# SAUSA300_1437, PhiSLT ORF204-like protein in Staphylococcus aureus [A0A0H2XFR5]

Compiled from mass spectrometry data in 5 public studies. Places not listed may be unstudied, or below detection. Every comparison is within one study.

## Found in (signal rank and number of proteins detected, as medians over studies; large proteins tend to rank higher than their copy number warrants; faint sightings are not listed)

cultured cells: no. 840 of 1700 (4 studies, 660 to 1200)

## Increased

16 h vs 3 h of growth [cells of Staphylococcus aureus USA300 LAC grown in TSB]: 2.2× (n=4)
growth on bovine serum vs growth on BHI [Staphylococcus aureus JE2 (MRSA) cultures grown on agar]: 2.4× (n=5)
growth in milk vs growth on BHI [Staphylococcus aureus JE2 (MRSA) cultures grown on agar]: 9.7× (n=5)
growth in milk vs growth on bovine serum [Staphylococcus aureus JE2 (MRSA) cultures grown on agar]: 4.3× (n=5)